# Homo sapiens Kinesin light chain (B4DGB3)

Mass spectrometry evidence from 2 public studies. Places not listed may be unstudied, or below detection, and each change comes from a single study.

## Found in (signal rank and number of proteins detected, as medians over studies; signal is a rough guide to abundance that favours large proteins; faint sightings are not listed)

MAST109 cells — #600 of 8700 (1 study)
Mast97 cells — #640 of 8700 (1 study)
KCNR cells — #680 of 8700 (1 study)
SEM cells — #2300 of 8100 (1 study)